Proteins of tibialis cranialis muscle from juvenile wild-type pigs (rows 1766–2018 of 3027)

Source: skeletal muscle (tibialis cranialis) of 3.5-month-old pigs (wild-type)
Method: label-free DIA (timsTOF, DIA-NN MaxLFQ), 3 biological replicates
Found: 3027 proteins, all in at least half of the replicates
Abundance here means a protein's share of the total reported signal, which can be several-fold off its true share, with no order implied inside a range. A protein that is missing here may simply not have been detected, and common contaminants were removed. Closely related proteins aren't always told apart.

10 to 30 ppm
A0A8W4FNF1 (Tankyrase 1-binding protein C-terminal domain-containing protein)
ABHD10 (Abhydrolase domain containing 10, depalmitoylase)
ABHD11 (sn-1-specific diacylglycerol lipase ABHD11)
ACAD9 (Complex I assembly factor ACAD9, mitochondrial)
ACSF3 (Malonate--CoA ligase ACSF3, mitochondrial)
ACSL3 (long-chain-fatty-acid--CoA ligase)
ACTL6A (Actin-like protein 6A)
ACTR10 (Actin-related protein 10)
ADD1 (Alpha-adducin)
ADSS2 (Adenylosuccinate synthetase isozyme 2)
AGPAT5 (1-acylglycerol-3-phosphate O-acyltransferase 5)
AK4 (Adenylate kinase 4, mitochondrial)
AKAP12 (A-kinase anchoring protein 12)
ALDH1L2 (10-formyltetrahydrofolate dehydrogenase)
AP2M1 (AP-2 complex subunit mu)
APEX1 (DNA repair nuclease/redox regulator APEX1)
APOE (Apolipoprotein E)
ApoN (Apolipoprotein F)
APRT (adenine phosphoribosyltransferase)
ARAF (Serine/threonine-protein kinase A-Raf)
ARFGAP2 (ADP-ribosylation factor GTPase-activating protein 2)
ARHGEF7 (Rho guanine nucleotide exchange factor 7)
ARPC1B (Actin-related protein 2/3 complex subunit)
ARPC5 (Actin-related protein 2/3 complex subunit 5)
ATL2 (Atlastin GTPase 2)
ATP2B1 (Calcium-transporting ATPase)
ATP6V1H (V-type proton ATPase subunit H)
ATXN2 (Ataxin 2)
AVEN (Apoptosis and caspase activation inhibitor)
BANF1 (Barrier-to-autointegration factor)
BOLA2B (BolA-like protein 2)
C4BPA (Complement component 4 binding protein alpha)
CACNG1 (Voltage-dependent calcium channel gamma-1 subunit)
CAPG (Macrophage-capping protein)
CCDC124 (Coiled-coil domain containing 124)
CDC34 (E2 ubiquitin-conjugating enzyme)
CDK5RAP3 (CDK5 regulatory subunit associated protein 3)
CEP192 (Nucleoporin SEH1)
CHP1 (Calcineurin like EF-hand protein 1)
CIAPIN1 (Anamorsin)
CIRBP (Cold-inducible RNA-binding protein)
CISD2 (CDGSH iron-sulfur domain-containing protein 2)
CLINT1 (Clathrin interactor 1)
CLUH (Clustered mitochondria protein homolog)
CLYBL (Citramalyl-CoA lyase, mitochondrial)
CNDP2 (Cytosolic non-specific dipeptidase)
CNRIP1 (CB1 cannabinoid receptor-interacting protein 1)
COA6 (Cytochrome c oxidase assembly factor 6 homolog)
COL5A1 (Collagen type V alpha 1 chain)
COL6A6 (Collagen type VI alpha 6 chain)
COPG1 (Coatomer subunit gamma)
COPZ2 (Coatomer subunit zeta)
COQ4 (Ubiquinone biosynthesis protein COQ4 homolog, mitochondrial)
COX7A2 (Cytochrome c oxidase subunit 7A2, mitochondrial)
CPNE1 (Copine-1)
CPPED1 (Serine/threonine-protein phosphatase CPPED1)
CRK (Adapter molecule crk)
CSNK1A1 (Casein kinase I isoform alpha)
CTNNB1 (Catenin beta 1)
CTPS1 (CTP synthase)
CUEDC2 (CUE domain containing 2)
DAP3 (Small ribosomal subunit protein mS29)
DAZAP1 (DAZ-associated protein 1)
DCAF8 (DDB1 and CUL4 associated factor 8)
DCTN4 (Dynactin subunit 4)
DDO (D-aspartate oxidase)
DEK (Protein DEK)
DIABLO (Diablo IAP-binding mitochondrial protein)
DOHH (Deoxyhypusine hydroxylase)
DRG1 (Developmentally-regulated GTP-binding protein 1)
DUT (Deoxyuridine 5'-triphosphate nucleotidohydrolase)
DYNC1I2 (Cytoplasmic dynein 1 intermediate chain 2)
ECM1 (Extracellular matrix protein 1)
EDC4 (Enhancer of mRNA-decapping protein 4)
EEA1 (Early endosome antigen 1)
EEF1AKMT1
EFHD2 (EF-hand domain family member D2)
EFTUD2 (116 kDa U5 small nuclear ribonucleoprotein component)
EGLN1 (hypoxia-inducible factor-proline dioxygenase)
EIF3D (Eukaryotic translation initiation factor 3 subunit D)
EIF3M (Eukaryotic translation initiation factor 3 subunit M)
EIF5B (Eukaryotic translation initiation factor 5B)
ELP1 (Elongator complex protein 1)
EMC2 (ER membrane protein complex subunit 2)
EMC7 (Endoplasmic reticulum membrane protein complex subunit 7)
EMD (Emerin)
ENOPH1 (Enolase-phosphatase E1)
ERAP1 (Aminopeptidase)
FBLN2 (Fibulin-2)
FKBP10 (peptidylprolyl isomerase)
FNTA (Protein farnesyltransferase/geranylgeranyltransferase type-1 subunit alpha)
FOCAD (Focadhesin)
FUBP1 (Far upstream element-binding protein 1)
FXN (Frataxin, mitochondrial)
FXR2 (FMR1 autosomal homolog 2)
GADD45GIP1 (Large ribosomal subunit protein mL64)
GADL1 (Glutamate decarboxylase like 1)
GATD1 (Glutamine amidotransferase-like class 1 domain-containing protein 1)
GFPT1 (Glutamine--fructose-6-phosphate aminotransferase [isomerizing] 1)
GMFB (Glia maturation factor)
GOLPH3 (Golgi phosphoprotein 3)
GOPC (Golgi-associated PDZ and coiled-coil motif-containing protein)
GPX7 (Glutathione peroxidase)
GRWD1 (Glutamate-rich WD repeat-containing protein 1)
GUSB (Beta-glucuronidase)
HCFC1 (Host cell factor 1)
HDAC2 (Histone deacetylase 2)
HMGCL (hydroxymethylglutaryl-CoA lyase)
HNMT (Histamine N-methyltransferase)
HNRNPH2 (Heterogeneous nuclear ribonucleoprotein H2)
HOMER2 (Homer protein homolog 2)
HSPB3 (Heat shock protein beta-3)
HYPK (Huntingtin-interacting protein K)
ITIH3 (Inter-alpha-trypsin inhibitor heavy chain H3)
ITPA (Inosine triphosphate pyrophosphatase)
KCTD12 (Potassium channel tetramerization domain containing 12)
KLC1 (Kinesin light chain)
KRAS (small monomeric GTPase)
KRT19 (Keratin, type I cytoskeletal 19)
LAGE3 (L antigen family member 3)
LGALS3 (Galectin)
LIN7C (Protein lin-7 homolog)
LNPEP (Leucyl-cystinyl aminopeptidase)
LOC100514282 (PrdX deacylase domain-containing protein 1)
LOC110261685 (Chromobox 3)
LSM4 (U6 snRNA-associated Sm-like protein LSm4)
LTBP4 (Latent-transforming growth factor beta-binding protein 4)
LZIC (Protein LZIC)
MAP2K2 (Dual specificity mitogen-activated protein kinase kinase 2)
MAP7D1 (MAP7 domain containing 1)
MARCKS (Myristoylated alanine-rich C-kinase substrate)
MBNL1 (Muscleblind like splicing regulator 1)
ME3 (Malic enzyme)
METAP2 (Methionine aminopeptidase 2)
MRPS9 (Small ribosomal subunit protein uS9m)
MRRF (Ribosome-recycling factor, mitochondrial)
MSRB3 (Peptide-methionine (R)-S-oxide reductase)
MTDH (Metadherin)
MTHFD1 (C-1-tetrahydrofolate synthase, cytoplasmic)
MYBBP1A (MYB binding protein 1a)
MYDGF (Myeloid derived growth factor)
NAGK (N-acetyl-D-glucosamine kinase)
NAMPT (Nicotinamide phosphoribosyltransferase)
NDUFAF7 (Protein arginine methyltransferase NDUFAF7)
NEK9 (Serine/threonine-protein kinase Nek9)
NIBAN1 (Niban apoptosis regulator 1)
NIT1 (Deaminated glutathione amidase)
NLN (Neurolysin, mitochondrial)
NLRX1 (NLR family member X1)
NRAS (GTPase NRas)
NSF (Vesicle-fusing ATPase)
NUBP1 (Cytosolic Fe-S cluster assembly factor NUBP1)
NUBP2 (Cytosolic Fe-S cluster assembly factor NUBP2)
NUDT2 (Bis(5'-nucleosyl)-tetraphosphatase [asymmetrical])
OCIAD1 (OCIA domain-containing protein 1)
OGFR (Opioid growth factor receptor)
OSGEP (N(6)-L-threonylcarbamoyladenine synthase)
OXR1 (Oxidation resistance protein 1)
P4HA1 (Prolyl 4-hydroxylase subunit alpha-1)
PAFAH1B3 (Platelet-activating factor acetylhydrolase IB subunit alpha1)
PAK1
PARP1 (Poly [ADP-ribose] polymerase)
PCBD2 (4a-hydroxytetrahydrobiopterin dehydratase)
PCNA (DNA sliding clamp PCNA)
PCYT2 (Ethanolamine-phosphate cytidylyltransferase)
PDCD10 (Programmed cell death protein 10)
PDK2 (Protein-serine/threonine kinase)
PDLIM4 (PDZ and LIM domain protein 4)
PEA15 (Astrocytic phosphoprotein PEA-15)
PEX19 (Peroxisomal biogenesis factor 19)
PFDN4 (Prefoldin subunit 4)
PHYH (Phytanoyl-CoA dioxygenase, peroxisomal)
PIGT (Phosphatidylinositol glycan anchor biosynthesis class T)
PIP4K2B (1-phosphatidylinositol-5-phosphate 4-kinase)
PITPNA (Phosphatidylinositol transfer protein alpha isoform)
PM20D1 (N-fatty-acyl-amino acid synthase/hydrolase PM20D1)
PMPCA (Mitochondrial-processing peptidase subunit alpha)
PPIH (Peptidyl-prolyl cis-trans isomerase)
PPM1F (Protein phosphatase 1F)
PPP1R12B (Protein phosphatase 1 regulatory subunit)
PPP2R5E (Serine/threonine-protein phosphatase 2A 56 kDa regulatory subunit)
PRKCQ (Protein kinase C)
PROC (Vitamin K-dependent protein C)
PRPF19 (Pre-mRNA-processing factor 19)
PSME2 (Proteasome activator complex subunit 2)
PSMG3 (Proteasome assembly chaperone 3)
PTBP1 (Polypyrimidine tract-binding protein 1)
PTPN11 (Tyrosine-protein phosphatase non-receptor type)
PUF60 (Poly(U)-binding-splicing factor PUF60)
PYCR1 (Pyrroline-5-carboxylate reductase)
RAB6A (RAB6A, member RAS onco family)
RALA (small monomeric GTPase)
RALY (RALY heteroous nuclear ribonucleoprotein)
RANGRF (Ran guanine nucleotide release factor)
RAP1GDS1 (Rap1 GTPase-GDP dissociation stimulator 1)
RBM4B (RNA-binding protein 4B)
RCSD1 (RCSD domain containing 1)
RDH13 (NADP-retinol dehydrogenase)
RILP (Rab-interacting lysosomal protein)
RPIA (Ribose-5-phosphate isomerase)
RRAD (GTP-binding protein)
RRBP1 (Ribosome-binding protein 1)
RTN3 (Reticulon)
SAE1 (SUMO-activating enzyme subunit 1)
SCFD1 (Sec1 family domain-containing protein 1)
SCRN2 (Secernin-2)
SEC24C (SEC24 homolog C, COPII coat complex component)
SELENOF (Selenoprotein F)
SEPTIN11 (Septin)
SEPTIN8 (Septin)
SESN1 (Sestrin 1)
SF3B3 (Splicing factor 3B subunit 3)
SF3B5 (Splicing factor 3B subunit 5)
SH3KBP1 (SH3 domain-containing kinase-binding protein 1)
SIRT2 (NAD-dependent protein deacetylase sirtuin-2)
SLC25A20 (Solute carrier family 25 member 20)
SLC27A1 (Long-chain-fatty-acid--CoA ligase)
SMYD5 (Protein-lysine N-trimethyltransferase SMYD5)
SNRPA1 (Small nuclear ribonucleoprotein polypeptide A')
SNRPD2 (Small nuclear ribonucleoprotein Sm D2)
SNX5 (Sorting nexin 5)
SORBS1 (Sorbin and SH3 domain containing 1)
SRM (Spermidine synthase)
STXBP3 (Syntaxin binding protein 3)
SUOX (Sulfite oxidase, mitochondrial)
TACC2 (Transforming acidic coiled-coil containing protein 2)
TBC1D24 (TBC1 domain family member 24)
TBCD (Tubulin-specific chaperone D)
TGFB1I1 (Transforming growth factor beta-1-induced transcript 1 protein)
THRAP3 (Thyroid hormone receptor-associated protein 3)
TKFC (Triokinase/FMN cyclase)
TKTL1
TMED7 (Transmembrane emp24 domain-containing protein 7)
TMEM126A (Transmembrane protein 126A)
TMX1 (Thioredoxin-related transmembrane protein 1)
TOMM70 (Mitochondrial import receptor subunit TOM70)
TRA2A (Transformer-2 protein homolog alpha)
TRA2B (Transformer-2 protein homolog alpha)
TRIM28 (Transcription intermediary factor 1-beta)
TXNDC12 (Thioredoxin domain-containing protein 12)
U2AF2 (Splicing factor U2AF subunit)
UAP1L1 (UDP-N-acetylhexosamine pyrophosphorylase-like protein 1)
UBA5 (Ubiquitin-like modifier-activating enzyme 5)
UBAP2 (Ubiquitin associated protein 2)
UBR4 (Ubiquitin protein ligase E3 component n-recognin 4)
UPF1 (Regulator of nonsense transcripts 1)
VKORC1L1 (vitamin-K-epoxide reductase (warfarin-sensitive))
VPS36 (Vacuolar protein-sorting-associated protein 36)
VWA1 (von Willebrand factor A domain-containing protein 1)
VWF (von Willebrand factor)
ZC3H15 (Zinc finger CCCH domain-containing protein 15)
ZNF207 (Zinc finger protein 207)
ZYX (Zyxin)